Amino acids and biogenic amines in the cecum of lean male Wistar rats on standard chow

Cecum samples from lean, healthy male Wistar IGS rats kept on standard chow were extracted in acetonitrile–water and measured with a commercial targeted kit for amino acids and biogenic amines. These rats were the healthy, age-matched controls in a study of diet-induced obesity, gastric bypass surgery and fecal microbiota transplantation. The cecum holds much of the gut's bacterial fermentation, so its contents mix host- and microbe-derived metabolites.

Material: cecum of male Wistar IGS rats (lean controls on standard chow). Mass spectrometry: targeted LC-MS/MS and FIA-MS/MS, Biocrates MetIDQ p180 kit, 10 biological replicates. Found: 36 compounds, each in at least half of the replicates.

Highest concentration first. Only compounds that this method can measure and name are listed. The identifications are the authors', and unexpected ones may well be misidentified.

Glutamic acid
Glycine
Alanine
Lysine
Leucine
Aspartic acid
Methionine
Isoleucine
Arginine
Serine
Threonine
Valine
Proline
Citrulline
Tyrosine
Phenylalanine
Taurine
Ornithine
Acetylornithine
Histidine
Putrescine
Methionine sulfoxide
Tryptophan
Asparagine
ADMA
Histamine
Nitrotyrosine
Dihydroxyphenylalanine
Carnosine
Kynurenine
Phenylethylamine
Creatinine
2-Aminoadipic acid
trans-4-Hydroxyproline
Serotonin
Dopamine

Glutamate is the most abundant compound, followed by glycine, alanine and lysine. Monoamines such as dopamine and serotonin sit at the very bottom of the list.